## ZNF22 (Zinc finger protein 22), Homo sapiens [P17026] (entries 1 to 161 of 323)

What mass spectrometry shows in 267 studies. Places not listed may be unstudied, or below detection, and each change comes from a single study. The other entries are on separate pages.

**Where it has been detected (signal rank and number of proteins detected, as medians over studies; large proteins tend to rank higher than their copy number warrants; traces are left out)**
* CD34+ hematopoietic stem/progenitor cells	#810 of 7000 (1 study)
* skin tumor	#930 of 6500 (1 study)
* diffuse intrinsic pontine glioma cells	#750 of 2600 (1 study)
* naive T cells	#1100 of 5400 (1 study)
* prostate cancer organoids	#1300 of 7100 (1 study)
* iPSC-derived cardioids	#1100 of 4600 (1 study)
* peripheral blood leukocytes	#1100 of 4100 (1 study)
* CD3+ T cells	#970 of 3100 (1 study)
* exocrine pancreas	#1500 of 6700 (1 study)
* neurons	#1300 of 5800 (1 study)
* thymus	#990 of 3100 (1 study)
* double-positive cells	#1400 of 5800 (1 study)
* conventional CD4+ T cells	#1000 of 3000 (1 study)
* umbilical cord blood	#890 of 2200 (1 study)
* peripheral blood AML blasts	#1400 of 5500 (1 study)
* NBL-S cells	#1200 of 3900 (1 study)
* AML blasts	#1500 of 5800 (2 studies, 1200 to 1800)
* ventricular zone	#990 of 2600 (1 study)
* CD4+ T cells	#1800 of 7700 (3 studies, 1500 to 4600)
* regulatory T cells	#1200 of 3100 (1 study)
* neural progenitor cells	#1900 of 7300 (3 studies, 1600 to 3400)
* mobilized peripheral blood CD34+ cells	#2100 of 8300 (1 study)
* JeKo-1 cells	#1700 of 5500 (1 study)
* pelvis	#1800 of 5400 (1 study)
* B-ALL cells	#1100 of 1800 (1 study)
* cortical plate	#1300 of 2600 (1 study)
* SEM cells	#2300 of 8100 (1 study)
* induced regulatory T cells	#1500 of 3500 (1 study)
* iPSC-derived neurons	#2000 of 6100 (2 studies, 1500 to 2500)
* NLF cells	#1600 of 3600 (1 study)
* vertebra bone marrow	#2000 of 5400 (1 study)
* memory T cells	#2000 of 5500 (1 study)
* pelvis bone marrow	#2000 of 5500 (1 study)
* NCI-H660 cells	#2700 of 9500 (1 study)
* acute myeloid leukemia cells	#1900 of 4300 (1 study)
* spleen	#1600 of 3200 (1 study)
* leukemic stem/progenitor cells	#2500 of 7800 (1 study)
* NALM-6 cells	#2600 of 8100 (1 study)
* articular chondrocytes	#2500 of 7200 (1 study)
* monocytes	#1800 of 3900 (1 study)
* breast	#2300 of 5900 (1 study)
* RH36 cells	#2000 of 4300 (1 study)
* kidney organoids	#2000 of 4200 (1 study)
* telencephalic organoids	#2400 of 5900 (1 study)
* peripheral blood leukemia cells	#2300 of 5600 (2 studies, 1600 to 3000)
* pancreatic islets	#2300 of 5800 (2 studies, 1900 to 2800)
* KMS-34 cells	#2100 of 4700 (1 study)
* iPSC-derived cardiomyocytes	#3200 of 11000 (1 study)
* Merkel cell carcinoma xenograft tumor (Homo sapiens with Mus musculus)	#3200 of 11000 (1 study)
* CD4+CCR6+ T cells	#2200 of 5000 (1 study)
* pancreas	#2200 of 4500 (3 studies, 1100 to 2500)
* neutrophils	#2000 of 3900 (2 studies, 1700 to 2400)
* LGG275 astrocytoma cells	#2400 of 5300 (1 study)
* peripheral blood mononuclear cells	#2600 of 6300 (3 studies, 2100 to 3600)
* brainstem organoids	#1800 of 3000 (1 study)
* T-ALL cells	#2900 of 7500 (1 study)
* stem cell-derived islets	#2300 of 4700 (1 study)
* medulloblastoma	#3100 of 8200 (1 study)
* medulloblastoma tumor	#3200 of 8300 (1 study)
* Kasumi-1 cells	#2700 of 5900 (1 study)
* intermediate monocytes	#2300 of 4100 (1 study)
* bone marrow plasma cells	#2500 of 4900 (2 studies, 830 to 4100)
* midbrain organoids	#2800 of 6300 (1 study)
* KYSE-270 cells	#3200 of 8300 (1 study)
* AML cells	#2700 of 5700 (3 studies, 2300 to 3200)
* placental villi (Homo sapiens with Zika virus)	#2100 of 3200 (1 study)
* OVCAR-8 cells	#3000 of 6600 (1 study)
* THP-1 cells	#2900 of 6200 (6 studies, 2200 to 4200)
* iPSC-derived neural cells	#3400 of 8300 (1 study)
* VCaP cells	#3100 of 7100 (1 study)
* Jurkat cells	#2900 of 6000 (12 studies, middle half 1900 to 4700)
* skin mast cells	#2000 of 2900 (1 study)
* induced neurons	#3300 of 7600 (3 studies, 3100 to 3900)
* placental villi	#2100 of 3200 (1 study)
* skull bone marrow	#2500 of 4300 (1 study)
* blood neutrophils	#2500 of 4500 (3 studies, 2500 to 3400)
* MOLT-4 cells	#2900 of 6100 (1 study)
* Huh7 cells (Homo sapiens with Severe acute respiratory syndrome coronavirus 2)	#2900 of 5900 (2 studies, 2700 to 3100)
* CD34+ bone marrow cells	#2400 of 4100 (1 study)
* iPSC-derived retinal pigment epithelium	#3300 of 7600 (1 study)
* PEO1 cells	#3000 of 6300 (1 study)
* AC16 cells (Homo sapiens with Severe acute respiratory syndrome coronavirus 2)	#2500 of 4400 (1 study)
* HL-60 cells	#2800 of 5500 (4 studies, 2000 to 3700)
* U2OS cells	#3300 of 7500 (6 studies, 2100 to 4000)
* K562 cells	#3000 of 6000 (8 studies, middle half 2300 to 3800)
* OCI-AML3 cells	#2600 of 4300 (1 study)
* SK-MEL-239 cells	#2700 of 4700 (1 study)
* craniopharyngioma	#2300 of 3600 (1 study)
* activated CD4+ T cells	#2300 of 3400 (1 study)
* HSMM-C3 cells	#2600 of 4100 (1 study)
* cortical organoids	#2900 of 4900 (4 studies, 2200 to 3800)
* SK-N-BE(2) cells	#3100 of 5600 (1 study)
* RD cells	#3600 of 7700 (2 studies, 1600 to 5700)
* MM.1S cells	#3000 of 5300 (2 studies, 1900 to 4100)
* DAOY cells	#3500 of 7000 (1 study)
* skull	#3000 of 5100 (1 study)
* embryonic stem cells	#3800 of 8100 (4 studies, 2000 to 4200)
* SK-N-BE(2) cells (Homo sapiens with Human alphaherpesvirus 3)	#3100 of 5600 (1 study)
* ML-2 cells	#3200 of 5800 (1 study)
* soleus muscle	#3200 of 5800 (1 study)
* pluripotent stem cell-derived neurons	#2700 of 4100 (1 study)
* EBC-1 cells	#3600 of 7100 (1 study)
* HEK293T cells (Homo sapiens with Severe acute respiratory syndrome coronavirus 2)	#3100 of 5200 (1 study)
* vertebra	#3200 of 5700 (1 study)
* thoracic aorta	#3500 of 6800 (1 study)
* ovarian tumor	#3600 of 7300 (1 study)
* HEK293T cells	#3200 of 5700 (8 studies, middle half 3000 to 3600)
* ME-1 cells	#3200 of 5800 (1 study)
* LPS141 cells	#3500 of 6600 (1 study)
* OCI-AML5 cells	#3300 of 5900 (1 study)
* iPSC-derived cardiac cells	#3600 of 6800 (1 study)
* NB4 cells	#3300 of 6000 (1 study)
* THP-1 cells (Homo sapiens with Semliki Forest virus)	#3000 of 4900 (1 study)
* MDA-MB-231 cells	#4000 of 8500 (6 studies, 2900 to 6200)
* D283 Med cells	#4200 of 9600 (1 study)
* cerebral organoids	#3700 of 7200 (4 studies, 1300 to 5100)
* A673 cells	#3500 of 6300 (1 study)
* induced pluripotent stem cells	#3900 of 8000 (9 studies, middle half 3400 to 4300)
* RS4;11 cells	#3400 of 5800 (1 study)
* Ramos cells	#3300 of 5500 (2 studies, 2700 to 3900)
* iPSC-derived neuronal cells	#3900 of 7600 (1 study)
* adrenal gland	#3500 of 6300 (1 study)
* 293T cells	#3900 of 7600 (1 study)
* colon organoids	#3900 of 7500 (1 study)
* OCI-AML2 cells	#3200 of 5200 (2 studies, 2700 to 3800)
* BE(2)-C cells	#3800 of 7400 (1 study)
* 293T cells (Homo sapiens with Severe acute respiratory syndrome coronavirus 2)	#3900 of 7600 (1 study)
* TT cells	#4100 of 8100 (1 study)
* CD8+ CAR-T cells	#3600 of 6400 (1 study)
* Huh7 cells (Homo sapiens with MERS coronavirus)	#3800 of 6900 (1 study)
* Huh7 cells	#4000 of 7600 (3 studies, 3100 to 5600)
* ARPE-19 cells	#4300 of 8300 (1 study)
* endothelial colony forming cells	#4300 of 8300 (1 study)
* brain endothelial cells	#4400 of 8500 (1 study)
* KG-1a cells	#3700 of 6000 (1 study)
* brain organoids (Homo sapiens with Oropouche virus)	#3400 of 5200 (1 study)
* MD55A3 cells	#4200 of 7700 (1 study)
* skin	#3300 of 4800 (1 study)
* liver	#3800 of 6400 (2 studies, 2400 to 5400)
* lentoid bodies	#4500 of 8700 (1 study)
* low-grade serous ovarian carcinoma cell lines	#3600 of 5500 (1 study)
* MOLM-13 cells	#3700 of 5800 (3 studies, 1700 to 4200)
* Mono-Mac-6 cells	#3800 of 6000 (1 study)
* SH-SY5Y cells	#4400 of 8000 (8 studies, middle half 2500 to 5100)
* luminal progenitor cells	#3800 of 5800 (1 study)
* pleura	#3700 of 5500 (1 study)
* RC-K8 cells	#4400 of 7800 (1 study)
* lung	#4200 of 7300 (2 studies, 3600 to 4900)
* KG-1 cells	#3900 of 6000 (1 study)
* PSN1 cells	#4700 of 8900 (1 study)
* HT-29 cells	#4800 of 9100 (3 studies, 1400 to 6200)
* SK-MEL-147 cells	#4500 of 8000 (1 study)
* TIG-3 cells	#4100 of 6700 (1 study)
* MM6 cells	#3800 of 5900 (1 study)
* PLB-985 cells	#3900 of 5900 (1 study)
* hepatocytes	#3600 of 5200 (1 study)
* EOL-1 cells	#3800 of 5900 (1 study)
* PL-21 cells	#3800 of 5700 (1 study)
* renal proximal tubular epithelial cells	#4000 of 6400 (1 study)
* melanoma	#4400 of 7300 (1 study)
* metastatic pancreatic ductal adenocarcinoma tumor	#4300 of 7000 (1 study)